Title: Phenylalanine ammonia lyase3 (ZEAMMB73_Zm00001d051161) in Zea mays

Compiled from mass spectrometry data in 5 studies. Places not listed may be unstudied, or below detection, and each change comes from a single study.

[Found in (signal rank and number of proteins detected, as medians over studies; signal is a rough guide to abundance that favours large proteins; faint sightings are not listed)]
  root  #120 of 3700 (2 studies, 6 to 230)
  root (Zea mays with Herbaspirillum seropedicae)  #190 of 1000 (1 study)
  callus  #460 of 1400 (1 study)

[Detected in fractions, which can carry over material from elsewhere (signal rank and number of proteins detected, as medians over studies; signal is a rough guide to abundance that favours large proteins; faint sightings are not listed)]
  leaf, depleted of abundant proteins  #360 of 2100 (1 study)

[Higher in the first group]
  callus induced in culture from mature zygotic embryos of maize Tuxpeño VS-535 vs mature zygotic embryos of maize Tuxpeño VS-535 | callus induced from mature embryo (one month) vs mature embryo | quantified only in Callus from mature (n=3)

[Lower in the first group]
  roots of greenhouse-grown maize plants inoculated with Andropogon virginicus soil rhizobiota | drought (40% field capacity) vs ambient moisture (80% field capacity), both with autoclaved inoculum | 2.8-fold (n=3)